Shfl, Shiftless antiviral inhibitor of ribosomal frameshifting protein homolog in Rattus norvegicus [Q5RJN4]

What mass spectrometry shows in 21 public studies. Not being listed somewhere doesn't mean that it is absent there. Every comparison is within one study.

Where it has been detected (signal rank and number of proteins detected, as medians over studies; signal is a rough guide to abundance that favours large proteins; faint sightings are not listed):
* PC12 cells: no. 1000 of 3900 (1 study)
* liver: no. 1400 of 3400 (7 studies, 1100 to 2500)
* spinal cord: no. 2400 of 6000 (2 studies, 2100 to 2700)
* hippocampus: no. 2700 of 6400 (4 studies, 2000 to 4500)
* brain: no. 2700 of 5500 (2 studies, 1700 to 3800)
* frontal cortex: no. 3100 of 5800 (2 studies, 1600 to 4600)
* neurointermediate lobe of pituitary: no. 3600 of 7000 (1 study)
* INS-1E cells: no. 5500 of 10000 (1 study)

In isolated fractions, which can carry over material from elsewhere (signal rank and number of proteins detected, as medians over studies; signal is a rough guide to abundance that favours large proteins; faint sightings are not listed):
* liver, microsomes: no. 1300 of 5400 (1 study)

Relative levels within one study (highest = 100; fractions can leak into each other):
* fractions of INS-1E cells: cytoplasm 100, nucleus 82, whole 46, membranes 30

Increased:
* angiotumoroid (tumor cells plus microvascular fragments) vs tumor cell spheroid, in angiotumoroids of primary rat breast tumor cells co-cultured with adipose-derived microvascular fragments in low-attachment culture vs spheroids of primary rat breast tumor cells grown in low-attachment culture: 1.9-fold (n=4)

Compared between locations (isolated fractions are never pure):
* cytoplasm vs total lysate, in Rattus norvegicus INS-1E cells: 1.6-fold higher (n=3)
* membrane fraction vs total lysate, in Rattus norvegicus INS-1E cells: 1.9-fold lower (n=3)
* nucleus vs total lysate, in Rattus norvegicus INS-1E cells: 1.5-fold higher (n=3)
* testis vs liver, both fresh frozen, in Rattus norvegicus: quantified only in liver frozen (n=4)